Mus musculus Aadac (Arylacetamide deacetylase) [Q99PG0]

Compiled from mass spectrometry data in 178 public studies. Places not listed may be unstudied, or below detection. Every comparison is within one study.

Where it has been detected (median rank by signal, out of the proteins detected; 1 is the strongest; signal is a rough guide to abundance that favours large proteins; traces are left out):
• hepatocytes — no. 210 of 3600 (6 studies, 150 to 1000)
• liver — no. 290 of 4500 (97 studies, middle half 210 to 480)
• primary hepatocytes — no. 440 of 4900 (2 studies, 220 to 660)
• liver-recruited macrophages — no. 590 of 4600 (1 study)
• kidney tubules — no. 710 of 6100 (2 studies, 680 to 740)
• colon epithelium (Mus musculus with Citrobacter rodentium) — no. 850 of 6300 (1 study)
• colon epithelial cells — no. 950 of 5800 (4 studies, 750 to 1400)
• glomerulus — no. 830 of 4200 (3 studies, 490 to 1200)
• kidney — no. 1000 of 4800 (26 studies, middle half 730 to 1200)
• intestinal epithelial cells — no. 1300 of 7300 (1 study)
• intestinal villus — no. 490 of 1000 (1 study)
• intestine — no. 1300 of 6000 (4 studies, 260 to 1500)
• intestinal organoids — no. 1200 of 4600 (3 studies, 880 to 1800)
• small intestine epithelium — no. 1200 of 4200 (2 studies, 1000 to 1300)
• jejunum — no. 1200 of 4500 (4 studies, 600 to 1900)
• small intestine — no. 1400 of 6000 (2 studies, 1200 to 1600)
• cecum — no. 1200 of 4200 (1 study)
• gastric epithelial cells — no. 1300 of 4400 (1 study)
• distal colon — no. 1900 of 6000 (1 study)
• kidney cortex — no. 1100 of 1700 (1 study)
• kidney (Mus musculus with Mouse kidney parvovirus) — no. 1300 of 2100 (1 study)
• proximal colon — no. 2100 of 5900 (1 study)
• colon — no. 2600 of 7500 (5 studies, 1600 to 4900)
• skeletal muscle — no. 2200 of 4600 (1 study)
• skin — no. 2500 of 5400 (2 studies, 1100 to 3800)
• liver sinusoidal endothelial cells — no. 2800 of 6500 (1 study)
• reprogrammed hepatocytes — no. 2200 of 3800 (1 study)
• large intestine — no. 3000 of 7300 (1 study)
• fetal liver HSPCs — no. 2100 of 3300 (1 study)
• B cells — no. 2300 of 3400 (1 study)
• glomeruli — no. 4200 of 9700 (1 study)
• ileum — no. 3800 of 6100 (1 study)
• paw skin — no. 4100 of 6900 (2 studies, 3300 to 4900)
• subcutaneous adipose tissue — no. 4700 of 8700 (1 study)
• stomach — no. 4600 of 7700 (3 studies, 3100 to 5600)
• kidney glomerulus — no. 5600 of 8800 (1 study)
• visceral adipose tissue — no. 5700 of 8700 (1 study)

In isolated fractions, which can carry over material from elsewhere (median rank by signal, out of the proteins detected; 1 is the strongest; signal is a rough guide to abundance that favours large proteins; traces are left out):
• liver, nuclear extract — no. 190 of 6500 (1 study)
• liver, cytoplasm — no. 210 of 6600 (1 study)
• primary hepatocytes, insoluble fraction — no. 130 of 2200 (1 study)
• liver, membranes — no. 200 of 3500 (1 study)
• intestinal organoids, mitochondria — no. 180 of 2700 (1 study)
• intestine, integral membranes — no. 180 of 1900 (1 study)
• kidney, integral membranes — no. 170 of 1700 (1 study)
• liver, mitochondria — no. 200 of 1600 (7 studies, 97 to 240)
• kidney, extracted fraction — no. 340 of 2300 (1 study)
• liver, nucleus — no. 460 of 2800 (1 study)
• liver, post-nuclear supernatant — no. 670 of 3800 (1 study)
• kidney, nuclear extract — no. 1400 of 7200 (1 study)

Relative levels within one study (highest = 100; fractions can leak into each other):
• liver 100, kidney 13, brain 5
• kidney 100
• liver 100, kidney 20, brain 13
• liver 100, kidney 36, small intestine 32, large intestine 12, down to stomach 12

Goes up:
• GATA-2 -77 enhancer mutant vs wild type — FACS-sorted blood progenitor cells from mice — 2.4× (n=3)
• differentiated enterocyte-like state (Wnt inhibition with IWP-2) vs crypt-like state (Wnt stimulation with CHIR99021) — mini-gut organoids grown from mouse Lgr5+ intestinal stem cells in Matrigel — 9.7× (n=3)
• differentiated (Wnt inhibition, IWP-2) vs crypt-like (Wnt stimulation, CHIR99021) — mini-gut organoids grown in Matrigel from mouse Lgr5+ intestinal stem cells — 9.7× (n=3)
• 4 weeks vs 1 week of age — kidney of C57BL/6J mice — 2.4× (n=10)
• DEN-induced tumor vs saline-treated liver — mitochondria isolated from liver of adult C3H/HeJ mice — 1.5× (n=8)
• DEN-induced tumor vs nontumor tissue of DEN-treated mice — mitochondria isolated from liver of adult C3H/HeJ mice — 1.7× (n=9)
• NPLC0393 vs no NPLC0393, both with CCl4 — liver of male C57BL/6 mice — 1.4× (n=3)
• cold (5 °C) vs thermoneutral (30 °C), 3 weeks — subcutaneous white adipose tissue of male C57BL/6J mice — 2.8× (n=5)

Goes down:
• Citrobacter rodentium infection (14 days) vs uninfected, in epithelial Dhps-deleted mice — isolated colonic epithelial cells of mice — 5.3× (n=3)
• epithelial Dhps deletion vs floxed control, both infected with Citrobacter rodentium — isolated colonic epithelial cells of mice — 3.8× (n=3)
• treated vs untreated — distal colon of mice — 1.5× (n=8)
• Hpb infection (day 14) vs naive, in control mice — duodenum of adult MCPT5WT x ST2f/f littermate control mice — 2.9× (n=4)
• unilateral ureteral obstruction vs sham operation — kidney of adult mice — 3.1× (n=5)
• sepsis-associated acute kidney injury vs sepsis without kidney injury, both 24 h after LPS — kidney of adult male C57BL/6 mice — 1.6× (n=6)
• Apc/Smad4 intestinal cancer cachexia vs wild-type littermates, females — liver of C57BL/6N-background mice — 1.6× (n=2)
• Apc/Smad4 intestinal cancer cachexia vs wild-type littermates, males — liver of C57BL/6N-background mice — 1.5× (n=2)
• CCl4 vs olive oil control — liver of male C57BL/6 mice — 1.5× (n=3)
• UCP1/SUCNR1 double knockout vs UCP1 knockout, both on Western diet — liver of mice on Western diet — 2×
• hepatocyte Tsc1 knockout with RagA GTP vs wild type — livers of adult female mice after 24 h fasting — 1.4× (n=4)
• advanced NASH (fibrotic) vs normal — liver of mice — 1.5× (n=8)
• liver-specific Lonp1 knockout vs wild type — liver of mice — 2.7× (n=3)
• cold (5 °C) vs thermoneutral (30 °C), 3 weeks — liver of male C57BL/6J mice — 1.5× (n=8)
• C26 tumour-bearing cachexia vs PBS control, both vehicle-treated — liver of adult male CD2F1 mice — 1.6× (n=4)
• long-acting glucagon analogue vs vehicle, chow diet — liver of mice — 1.6× (n=4)
• imiquimod with vehicle gel vs vehicle gel only — back skin of adult mice — 1.7× (n=6)

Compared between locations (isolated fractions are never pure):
• kidney vs brain — Mus musculus — 2.6× higher (n=2)
• kidney vs brain — Mus musculus — 1.5× higher (n=2)
• kidney vs liver, ZT4 — Mus musculus nuclear extract — 9.3× lower (n=3)
• kidney vs liver, ZT7 — Mus musculus nuclear extract — 8.1× lower (n=3)
• kidney vs liver, ZT10 — Mus musculus nuclear extract — 3.3× lower (n=3)
• Lgr5-high cells vs Lgr5-low cells — Mus musculus — 1.7× lower (n=12)
• liver vs brain — Mus musculus — 20× higher (n=2)
• liver vs brain — Mus musculus — 7.5× higher (n=2)
• lung vs kidney — Mus musculus — quantified only in kidney (n=3)
• lung vs liver — Mus musculus membranes — quantified only in Liver untreated (n=3)
• lung vs liver, ZT7 — Mus musculus nuclear extract — quantified only in Liver ZT7 (n=3)
• lung vs liver, ZT10 — Mus musculus nuclear extract — quantified only in Liver ZT10 (n=3)
• epithelial cell-enriched fraction vs whole jejunum tissue — Mus musculus — 1.5× higher (n=9)